Homo sapiens TRAF3IP2 – E3 ubiquitin ligase TRAF3IP2

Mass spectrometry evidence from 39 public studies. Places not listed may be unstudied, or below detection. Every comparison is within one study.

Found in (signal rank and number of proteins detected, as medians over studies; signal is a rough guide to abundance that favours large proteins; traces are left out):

• melanoma cells [#1900 of 7400 (1 study)]
• lymphoma cell lines [#3900 of 9100 (1 study)]
• bronchial epithelial cells [#3300 of 5500 (1 study)]
• hESC-derived organoids [#3800 of 7200 (1 study)]
• bronchial epithelial cells (Homo sapiens with Severe acute respiratory syndrome-related coronavirus) [#3300 of 5400 (1 study)]
• NALM-6 cells [#4300 of 8100 (1 study)]
• bronchial epithelial cells (Homo sapiens with Severe acute respiratory syndrome coronavirus 2) [#3500 of 5400 (1 study)]
• osteoblasts [#4100 of 7100 (1 study)]
• giant cell tumor of bone cells [#4100 of 7000 (1 study)]
• osteosarcoma cells [#4200 of 7100 (1 study)]
• cultured adipocytes [#4000 of 6000 (1 study)]
• SK-MEL-28 cells [#5400 of 11000 (1 study)]
• Huh7 cells [#5400 of 11000 (1 study)]
• bone marrow mesenchymal stem cells [#4500 of 7100 (1 study)]
• LS180 cells [#5800 of 11000 (1 study)]
• head and neck squamous cell carcinoma tumor [#5500 of 9200 (1 study)]
• HEK293 cells [#6000 of 11000 (1 study)]
• MD55A3 cells [#5100 of 7700 (1 study)]
• HT-29 cells [#5200 of 7500 (1 study)]
• HaCaT cells [#5600 of 8400 (1 study)]
• U2OS cells [#5800 of 8700 (1 study)]
• PANC-1 cells [#5900 of 8600 (1 study)]
• MDA-MB-468 cells [#6700 of 11000 (1 study)]

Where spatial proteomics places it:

• cytosol [HEK293 cells, SGBS adipocytes, SGBS preadipocytes]

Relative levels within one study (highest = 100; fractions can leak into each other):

• skin cancer cell lines 100, haematopoietic and lymphoid cancer cell lines 73, upper aerodigestive tract cancer cell lines 60, pleura cancer cell lines 59, down to autonomic ganglia cancer cell lines 9
• HCC1599 cells 100, HCC1937 cells 78, MDA-MB-453 cells 73, MDA-MB-468 cells 72, down to SUM185PE cells 50
• RCH-ACV cells 100, NALM-6 cells 99, SUP-B15 cells 89, HAL-01 cells 77, down to Jurkat cells 15

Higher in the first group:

• human induced pluripotent stem cells differentiated into keratinocytes in culture | day 17 of differentiation vs day 0 | 2.5x (n=5)
• human induced pluripotent stem cells differentiated into keratinocytes in culture | passage 0 vs day 17 of differentiation | 2.5x (n=5)
• human iPSC-derived macrophages (KOLF2 line) differentiated in culture | LPS (24 h) vs unstimulated | 2.8x (n=3)
• human K029A melanoma cells | chronic BRAF-inhibitor resistant vs parental, both DMSO-treated | 1.4x (n=3)
• early-stage non-small cell lung cancer tumours | squamous cell carcinoma vs adenocarcinoma | 1.3x (n=32)
• human induced pluripotent stem cell-derived retinal pigment epithelium monolayers | 12 h after enzymatic dissociation vs undissociated monolayer | 1.4x (n=3)
• in vitro differentiated human SGBS adipocytes | rosiglitazone vs DMSO (4 days) | 2.3x (n=4)
• in vitro differentiated human SGBS adipocytes | 10 µM AKR1C1 inhibitor vs DMSO (4 days) | 2.2x (n=4)
• in vitro differentiated human SGBS adipocytes | 10 µM BPS vs DMSO (4 days) | 1.9x (n=4)
• in vitro differentiated human SGBS adipocytes | 10 µM TBBPS vs DMSO (4 days) | 3x (n=4); this study has 6 more such comparisons
• PMA-differentiated human THP-1 macrophages | heat-inactivated MVA (12 h) vs mock-infected (12 h) | 1.9x (n=2)

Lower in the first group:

• human 22Rv1 prostate cancer cells vs human RWPE-1 benign prostate epithelial cells | 22Rv1 prostate cancer cells vs benign RWPE-1 cells, both in MEM | quantified only in RWPE-1 MEM (n=3)
• embryoid bodies differentiated from human hi12 iPSCs vs human hi12 induced pluripotent stem cells | embryoid bodies vs iPSCs | 1.8x (n=3)
• laser-microdissected epithelial cells from human fallopian tube lesions and high-grade serous carcinoma | invasive carcinoma vs FOXJ1-negative epithelium | 2.5x (n=6)
• human HCC827 lung adenocarcinoma cells | gefitinib-resistant HCC827/GR vs parental HCC827 | 1.6x (n=3)
• proliferative early-passage human IMR90 lung fibroblasts | DMAG-17 (3 days) vs untreated | 1.6x (n=3)
• human induced pluripotent stem cells 201B7 vs human dermal fibroblasts HDF1388 in culture | iPSC 201B7 vs parental dermal fibroblasts | 5.6x (n=3)
• human K029A melanoma cells | pitavastatin (24 h) vs DMSO, in BRAF-inhibitor resistant cells | 1.5x (n=3)
• NP-40-soluble proteins of human K562 cells | heat shock (0 h recovery) vs mock shock | 3.3x (n=3)
• NP-40-soluble proteins of human K562 cells | heat shock (1 h recovery) vs mock shock | 2.7x (n=3)
• NP-40-soluble proteins of human K562 cells | heat shock (2 h recovery) vs mock shock | 3.4x (n=3)
• NP-40-soluble proteins of human K562 cells | heat shock (3 h recovery) vs mock shock | 3.3x (n=3)
• human MDA-MB-231 triple-negative breast cancer cells | TR-57 (150 nM, 48 h) vs DMSO vehicle | 2.5x (n=11)
• human MM1.S multiple myeloma cells | dexamethasone vs solvent control | 1.7x (n=4)
• human MM1.S multiple myeloma cells | dexamethasone plus spironolactone 10 µM vs solvent control | 1.7x (n=4)
• human PC3 prostate cancer cells vs human RWPE-1 benign prostate epithelial cells | PC3 prostate cancer cells vs benign RWPE-1 cells, both in MEM | quantified only in RWPE-1 MEM (n=3)
• human ReNcell neural stem cells differentiated into neurons | day 8 vs day 0 of neuronal induction, 2D culture | 1.5x (n=2)
• human RWPE-1 benign prostate epithelial cells | KSFM vs MEM culture medium in RWPE-1 cells | 1.5x (n=3)
• human SW1222 colorectal cancer cells | hypoxia vs normoxia, both at pH 6.4 | 1.6x (n=3)
• human SW1222 colorectal cancer cells | acidic pH 6.4 vs pH 7.4, both in hypoxia | 1.6x (n=3)

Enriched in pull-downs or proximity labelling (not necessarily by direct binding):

• streptavidin pull-downs of biotinylated proteins from human U87-MG cells expressing doxycycline-induced MX2 constructs with TurboID | MX2-TurboID fusion vs TurboID released from MX2 (T2A control), no interferon | 9.3x (n=4)
• streptavidin pull-downs of biotinylated proteins from human U87-MG cells expressing doxycycline-induced MX2 constructs with TurboID | MX2-TurboID fusion vs TurboID released from MX2 (T2A control), both infected with HSV-1 | 4.4x (n=4)

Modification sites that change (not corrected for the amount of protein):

• S155 phosphorylation (O43734): human BT-474 cells | 10% serum (10 min) vs untreated | 3.2x lower (n=4)
• S155 phosphorylation (O43734): human DLD-1 cells | 10% serum (10 min) vs untreated | 4.1x lower (n=4)
• S155 phosphorylation (O43734): human HaCaT cells | 10% serum (10 min) vs untreated | 6.9x lower (n=4)
• S183 phosphorylation (O43734): human BT-474 cells | 10% serum (10 min) vs untreated | 6.5x lower (n=4)
• S383 phosphorylation (O43734): human BT-474 cells | 10% serum (10 min) vs untreated | 1.7x higher (n=4)
• S383 phosphorylation (O43734): human DLD-1 cells | 10% serum (10 min) vs untreated | 3.5x higher (n=4)
• Y558 phosphorylation (O43734): human cardiac myocytes (HCM) in culture | 10% serum (10 min) vs untreated | 120x higher (n=4)